Title: Protein content of circulating hemocytes from the zebra mussel Dreissena polymorpha [1-252 of 2018]

Hemolymph was drawn from freshwater zebra mussels, and the hemocytes were separated from the cell-free plasma. Hemocytes are the circulating immune cells of bivalves: they crawl, engulf microbes and release defence factors. Proteins were identified against a database built from the species' own transcripts, so many entries are named only by a recognizable domain.

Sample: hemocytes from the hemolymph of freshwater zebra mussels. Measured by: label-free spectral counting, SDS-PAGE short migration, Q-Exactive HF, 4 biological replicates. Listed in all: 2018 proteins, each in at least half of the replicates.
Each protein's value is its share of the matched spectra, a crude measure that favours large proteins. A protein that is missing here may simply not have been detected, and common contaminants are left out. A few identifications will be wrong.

Myosin motor domain-containing protein (DPMN_026642): 37000 ppm; Annexin (DPMN_098065): 24000 ppm; Actin (DPMN_090930): 22000 ppm; phosphoenolpyruvate carboxykinase (GTP) (DPMN_174514): 15000 ppm; F-actin cross-linking protein (DPMN_090261): 14000 ppm; Uncharacterized protein (DPMN_118122): 13000 ppm; Actin (DPMN_090958): 9600 ppm; Jacalin-type lectin domain-containing protein (DPMN_032081): 7900 ppm; SH3 domain-containing protein (DPMN_194384): 7900 ppm; Transglutaminase-like domain-containing protein (DPMN_165243): 7300 ppm; Ras GTPase-activating-like protein IQGAP1 (DPMN_106592): 7000 ppm; Alpha-2-macroglobulin (DPMN_107739): 6800 ppm; FERM domain-containing protein (DPMN_055454): 6500 ppm.
Vinculin (DPMN_012852): 5900 ppm; Tubulin beta chain (DPMN_108111): 5600 ppm; Uncharacterized protein (DPMN_085239): 5300 ppm; Omega-crystallin (DPMN_143512): 4800 ppm; ATP synthase subunit beta (DPMN_063231): 4800 ppm; Actin-related protein 3 (DPMN_061012): 4800 ppm; Uncharacterized protein (DPMN_156142): 4600 ppm; Tr-type G domain-containing protein (DPMN_107685): 4500 ppm; Enolase (DPMN_159151): 4500 ppm; Elongation factor 1-alpha (DPMN_070061): 4200 ppm; Phosphoglycerate kinase (DPMN_103136): 4100 ppm; Protein disulfide-isomerase (DPMN_032325): 3900 ppm; Histidine kinase/HSP90-like ATPase domain-containing protein (DPMN_094843): 3900 ppm.
Glyceraldehyde-3-phosphate dehydrogenase (DPMN_123012): 3800 ppm; Malate dehydrogenase (DPMN_087807): 3800 ppm; VWFA domain-containing protein (DPMN_143807): 3800 ppm; Pyruvate kinase (DPMN_181123): 3700 ppm; Glucosylceramidase (DPMN_085471): 3600 ppm; Transglutaminase-like domain-containing protein (DPMN_169876): 3600 ppm; Coronin (DPMN_178952): 3400 ppm; Actin-modulator (DPMN_121119): 3400 ppm; Heat shock protein 70 (DPMN_076441): 3300 ppm; Annexin (DPMN_055249): 3300 ppm; Fascin (DPMN_023724): 3200 ppm; ADP/ATP translocase (DPMN_023716): 3200 ppm; Alpha-1,4 glucan phosphorylase (DPMN_089212): 3100 ppm.
Histone H4 (DPMN_003386): 3100 ppm; Tubulin alpha chain (DPMN_058801): 3100 ppm; GH16 domain-containing protein (DPMN_188878): 3100 ppm; aldehyde dehydrogenase (NAD(+)) (DPMN_103504): 3100 ppm; Histidine kinase/HSP90-like ATPase domain-containing protein (DPMN_005153): 2900 ppm; Thymosin beta (DPMN_113171): 2900 ppm; Lipoxygenase domain-containing protein (DPMN_013206): 2800 ppm; Calreticulin (DPMN_030533): 2800 ppm; Heat shock protein 60 (DPMN_062056): 2700 ppm; Actin-interacting protein 1 (DPMN_067176): 2700 ppm; Propionyl-CoA carboxylase alpha chain, mitochondrial (DPMN_138067): 2700 ppm; glutamate dehydrogenase (DPMN_024306): 2600 ppm; K Homology domain-containing protein (DPMN_150610): 2600 ppm.
Septin-7 (DPMN_193082): 2600 ppm; Histone H3 (DPMN_026461): 2500 ppm; Metalloendopeptidase (DPMN_132826): 2500 ppm; Actin-modulator (DPMN_004108): 2500 ppm; Superoxide dismutase copper/zinc binding domain-containing protein (DPMN_117744): 2500 ppm; Uncharacterized protein (DPMN_013757): 2400 ppm; HMG box domain-containing protein (DPMN_112028): 2400 ppm; Septin (DPMN_159526): 2400 ppm; Sushi domain-containing protein (DPMN_100300): 2400 ppm; Protein disulfide-isomerase (DPMN_114495): 2400 ppm; non-specific serine/threonine protein kinase (DPMN_004239): 2400 ppm; Isocitrate dehydrogenase (DPMN_020982): 2300 ppm; Ankyrin (DPMN_032705): 2300 ppm.
Malate dehydrogenase (DPMN_015917): 2300 ppm; Transgelin (DPMN_050046): 2300 ppm; T-complex protein 1 subunit gamma (DPMN_107594): 2300 ppm; Uncharacterized protein (DPMN_089093): 2200 ppm; 14-3-3 domain-containing protein (DPMN_189858): 2200 ppm; Actin-related protein 2 (DPMN_071390): 2200 ppm; Uncharacterized protein (DPMN_088340): 2200 ppm; Uncharacterized protein (DPMN_187041): 2200 ppm; Galectin (DPMN_087444): 2200 ppm; Thaumatin-like protein (DPMN_098697): 2200 ppm; Integrin beta (DPMN_058430): 2200 ppm; Large ribosomal subunit protein uL4 C-terminal domain-containing protein (DPMN_106586): 2200 ppm; Glucose-6-phosphate isomerase (DPMN_173383): 2200 ppm.
SAM-dependent MTase RsmB/NOP-type domain-containing protein (DPMN_169396): 2100 ppm; Myosin motor domain-containing protein (DPMN_000729): 2100 ppm; Microtubule-associated protein futsch (DPMN_103399): 2100 ppm; Class II aldolase/adducin N-terminal domain-containing protein (DPMN_165753): 2100 ppm; Ankyrin (DPMN_032706): 2100 ppm; Cation-transporting P-type ATPase N-terminal domain-containing protein (DPMN_121501): 2100 ppm; Uncharacterized protein (DPMN_037633): 2000 ppm; Citrate synthase (DPMN_018783): 2000 ppm; Major vault protein (DPMN_006608): 1900 ppm; methylmalonate-semialdehyde dehydrogenase (CoA acylating) (DPMN_094828): 1900 ppm; Golgi apparatus protein 1 (DPMN_176565): 1900 ppm; Piwi (DPMN_150059): 1900 ppm; RNA helicase (DPMN_135998): 1900 ppm.
Peptidase metallopeptidase domain-containing protein (DPMN_064345): 1900 ppm; Uncharacterized protein (DPMN_114026): 1900 ppm; Tyrosine-protein kinase (DPMN_083913): 1800 ppm; Dolichyl-diphosphooligosaccharide--protein glycosyltransferase subunit 1 (DPMN_005286): 1800 ppm; Asparagine--tRNA ligase, cytoplasmic (DPMN_115453): 1800 ppm; Clathrin heavy chain (DPMN_010657): 1800 ppm; Small ribosomal subunit protein eS1 (DPMN_115966): 1800 ppm; Actin-related protein 2/3 complex subunit (DPMN_024500): 1800 ppm; T-complex protein 1 subunit epsilon (DPMN_078867): 1800 ppm; Peptidyl-prolyl cis-trans isomerase (DPMN_034982): 1800 ppm; Band 7 domain-containing protein (DPMN_150656): 1800 ppm; Arp2/3 complex 34 kDa subunit (DPMN_062582): 1800 ppm; RNA helicase (DPMN_140832): 1800 ppm.
EGF-like domain-containing protein (DPMN_152491): 1800 ppm; Annexin (DPMN_025094): 1800 ppm; Uncharacterized protein (DPMN_090898): 1800 ppm; Band 7 domain-containing protein (DPMN_008457): 1700 ppm; H(+)-transporting two-sector ATPase (DPMN_076051): 1700 ppm; Protein kinase domain-containing protein (DPMN_108067): 1700 ppm; T-complex protein 1 subunit alpha (DPMN_102628): 1700 ppm; Histone H2B (DPMN_194676): 1700 ppm; E1 ubiquitin-activating enzyme (DPMN_121144): 1700 ppm; Sodium/potassium-transporting ATPase subunit alpha (DPMN_079356): 1700 ppm; Annexin (DPMN_036687): 1700 ppm; 40S ribosomal protein S4 (DPMN_049234): 1700 ppm; Uncharacterized protein (DPMN_037637): 1600 ppm.
succinate dehydrogenase (DPMN_021450): 1600 ppm; CAP N-terminal domain-containing protein (DPMN_070863): 1600 ppm; PDZ and LIM domain protein Zasp (DPMN_030916): 1600 ppm; Vitellogenin domain-containing protein (DPMN_192633): 1600 ppm; Ribosomal protein L3 (DPMN_024036): 1600 ppm; Uncharacterized protein (DPMN_108189): 1600 ppm; FHA domain-containing protein (DPMN_065973): 1600 ppm; Phosphoglycerate mutase (DPMN_164016): 1600 ppm; EF-hand domain-containing protein (DPMN_034142): 1500 ppm; Tubulin alpha chain (DPMN_181465): 1500 ppm; Aconitate hydratase, mitochondrial (DPMN_035060): 1500 ppm; Cystatin domain-containing protein (DPMN_051146): 1500 ppm; Uncharacterized protein (DPMN_131114): 1500 ppm.
Staphylococcal nuclease domain-containing protein 1 (DPMN_051193): 1500 ppm; T-complex protein 1 subunit zeta (DPMN_011215): 1500 ppm; ATP-dependent 6-phosphofructokinase (DPMN_022614): 1500 ppm; Coactosin-like protein (DPMN_149713): 1500 ppm; Uncharacterized protein (DPMN_101509): 1500 ppm; Profilin (DPMN_048050): 1500 ppm; Eukaryotic translation initiation factor 3 subunit A (DPMN_164992): 1500 ppm; 14-3-3 domain-containing protein (DPMN_062437): 1400 ppm; 40S ribosomal protein S3 (DPMN_117223): 1400 ppm; Large ribosomal subunit protein uL18 (DPMN_151457): 1400 ppm; 14-3-3 protein epsilon (DPMN_015430): 1400 ppm; Cystatin (DPMN_056876): 1400 ppm; 60S ribosomal protein L7a (DPMN_156138): 1400 ppm.
Integrin beta (DPMN_036861): 1400 ppm; RRM domain-containing protein (DPMN_042834): 1400 ppm; Transgelin (DPMN_103316): 1400 ppm; Integrin alpha-2 domain-containing protein (DPMN_058602): 1400 ppm; Dihydropyrimidine dehydrogenase (DPMN_064055): 1400 ppm; Uncharacterized protein (DPMN_123942): 1400 ppm; Uncharacterized protein (DPMN_113168): 1400 ppm; Voltage-dependent anion-selective channel protein 2 (DPMN_181893): 1400 ppm; Eukaryotic translation initiation factor 3 subunit C (DPMN_006469): 1400 ppm; Rab GDP dissociation inhibitor (DPMN_121140): 1400 ppm; CCT-beta (DPMN_052626): 1300 ppm; Coactosin-like protein (DPMN_170267): 1300 ppm; Large ribosomal subunit protein uL30 (DPMN_069956): 1300 ppm.
Guanine nucleotide-binding protein subunit beta (DPMN_124226): 1300 ppm; NADH-ubiquinone oxidoreductase 75 kDa subunit, mitochondrial (DPMN_161257): 1300 ppm; Phosphatase PP2A regulatory subunit A/Splicing factor 3B subunit 1-like HEAT repeat domain-containing protein (DPMN_058194): 1300 ppm; Dermatopontin (DPMN_014567): 1300 ppm; Alanine--tRNA ligase (DPMN_169393): 1300 ppm; Glycerol-3-phosphate dehydrogenase (DPMN_189351): 1300 ppm; Vacuolar proton pump subunit B (DPMN_165853): 1200 ppm; Dyp-type peroxidase C-terminal domain-containing protein (DPMN_065845): 1200 ppm; T-complex protein 1 subunit theta (DPMN_046421): 1200 ppm; 40S ribosomal protein S6 (DPMN_110450): 1200 ppm; Inverted formin-2 (DPMN_113086): 1200 ppm; Uncharacterized protein (DPMN_026635): 1200 ppm; 14-3-3 domain-containing protein (DPMN_086258): 1200 ppm.
Phosphate carrier protein, mitochondrial (DPMN_000466): 1200 ppm; Histone H2A (DPMN_003382): 1200 ppm; H15 domain-containing protein (DPMN_003384): 1200 ppm; Platelet-derived growth factor (PDGF) family profile domain-containing protein (DPMN_116218): 1200 ppm; Uncharacterized protein (DPMN_109177): 1200 ppm; Small ribosomal subunit protein RACK1 (DPMN_025472): 1200 ppm; Tyrosine-protein kinase (DPMN_064940): 1200 ppm; Nucleoside diphosphate kinase (DPMN_116739): 1200 ppm; Integrin alpha third immunoglobulin-like domain-containing protein (DPMN_191444): 1200 ppm; Aspartate--tRNA ligase, cytoplasmic (DPMN_074193): 1200 ppm; DH domain-containing protein (DPMN_124233): 1200 ppm; SH3 domain-containing protein (DPMN_053026): 1200 ppm; Uncharacterized protein (DPMN_171593): 1200 ppm.
fumarate hydratase (DPMN_191874): 1200 ppm; ADF-H domain-containing protein (DPMN_093834): 1200 ppm; Asl1-like glycosyl hydrolase catalytic domain-containing protein (DPMN_048443): 1200 ppm; F-actin-capping protein subunit alpha (DPMN_121042): 1200 ppm; Sushi, von Willebrand factor type A, EGF and pentraxin domain-containing protein 1 (DPMN_082738): 1100 ppm; Uncharacterized protein (DPMN_194090): 1100 ppm; Uncharacterized protein (DPMN_075698): 1100 ppm; formyltetrahydrofolate dehydrogenase (DPMN_000340): 1100 ppm; Methenyltetrahydrofolate synthase domain-containing protein (DPMN_070751): 1100 ppm; Myosin ID (DPMN_061933): 1100 ppm; dynamin GTPase (DPMN_149681): 1100 ppm; Uncharacterized protein (DPMN_034226): 1100 ppm; Paramyosin (DPMN_112278): 1100 ppm.
Transcobalamin-like C-terminal domain-containing protein (DPMN_089122): 1100 ppm; transketolase (DPMN_120763): 1100 ppm; Endonuclease/exonuclease/phosphatase domain-containing protein (DPMN_046475): 1100 ppm; Succinate dehydrogenase [ubiquinone] iron-sulfur subunit, mitochondrial (DPMN_124049): 1100 ppm; Actin-related protein 2/3 complex subunit 4 (DPMN_120424): 1100 ppm; RRM domain-containing protein (DPMN_128758): 1100 ppm; Pyruvate carboxylase (DPMN_097245): 1100 ppm; threonine--tRNA ligase (DPMN_048285): 1100 ppm; Trifunctional enzyme subunit alpha, mitochondrial (DPMN_081024): 1100 ppm; EF-hand domain-containing protein (DPMN_078217): 1100 ppm; 1,4-alpha-glucan branching enzyme (DPMN_007684): 1100 ppm; Aminopeptidase (DPMN_188354): 1100 ppm; EF-hand domain-containing protein (DPMN_031890): 1000 ppm.
Uncharacterized protein (DPMN_165469): 1000 ppm; Aspartate aminotransferase (DPMN_173417): 1000 ppm; EF-hand domain-containing protein (DPMN_123039): 1000 ppm; HMG box domain-containing protein (DPMN_122294): 1000 ppm; S-adenosylmethionine synthase (DPMN_024154): 1000 ppm; Elongation factor EFG domain-containing protein (DPMN_107684): 1000 ppm; Glyoxylate reductase/hydroxypyruvate reductase (DPMN_168423): 1000 ppm; Small ribosomal subunit protein uS5 (DPMN_029942): 1000 ppm; Transaldolase (DPMN_053772): 1000 ppm; Alpha-2-macroglobulin domain-containing protein (DPMN_187017): 1000 ppm; Uncharacterized protein (DPMN_145644): 1000 ppm; Uncharacterized protein (DPMN_159604): 1000 ppm; 14-3-3 domain-containing protein (DPMN_187485): 1000 ppm.
Cellulase (DPMN_050895): 1000 ppm; PDZ and LIM domain protein Zasp (DPMN_030917): 1000 ppm; Triosephosphate isomerase (DPMN_130330): 1000 ppm; Galectin (DPMN_130760): 1000 ppm; F-actin-capping protein subunit beta (DPMN_120165): 990 ppm; Coatomer subunit gamma (DPMN_129937): 980 ppm; T-complex protein 1 subunit delta (DPMN_101754): 980 ppm; 60S ribosomal protein L13 (DPMN_177720): 980 ppm; glutathione transferase (A0A9D4CEL0): 980 ppm; Fibrinogen C-terminal domain-containing protein (DPMN_129865): 980 ppm; Echinoderm microtubule-associated protein-like 2 (DPMN_101980): 970 ppm; Metalloendopeptidase (DPMN_149958): 970 ppm; RRM domain-containing protein (DPMN_017848): 960 ppm.
Glycogen [starch] synthase (DPMN_010027): 950 ppm; DUF4773 domain-containing protein (DPMN_181113): 940 ppm; EF-hand domain-containing protein (DPMN_051188): 940 ppm; Microtubule-associated protein RP/EB family member 1 (DPMN_155014): 930 ppm; non-specific serine/threonine protein kinase (DPMN_085435): 920 ppm; Caspase-8 (DPMN_182807): 910 ppm; LIM zinc-binding domain-containing protein (DPMN_008445): 910 ppm; ALIX V-shaped domain-containing protein (DPMN_056792): 910 ppm; Importin N-terminal domain-containing protein (DPMN_172139): 910 ppm; Saccharopine dehydrogenase (NAD(+), L-glutamate-forming) (DPMN_016854): 910 ppm; ATP synthase alpha subunit C-terminal domain-containing protein (DPMN_112918): 900 ppm; Kindlin-2 N-terminal domain-containing protein (DPMN_096116): 900 ppm; Adenosylhomocysteinase (DPMN_193102): 890 ppm.
Adenylate kinase (DPMN_022635): 890 ppm; Uncharacterized protein (DPMN_167084): 890 ppm; Dynamin N-terminal domain-containing protein (DPMN_169964): 890 ppm; Uncharacterized protein (DPMN_194383): 890 ppm; Cathepsin L (DPMN_031293): 890 ppm.

Actin and many actin-organizing proteins rank near the top, including an F-actin cross-linking protein, IQGAP1, vinculin, actin-related protein 3, coronin, fascin and thymosin beta. This fits the motile, phagocytic behaviour of these cells. Immune-related entries such as a jacalin-type lectin, alpha-2-macroglobulin and transglutaminase-like proteins also appear among the abundant rows, and some hemolymph plasma proteins may be carried over with the cells.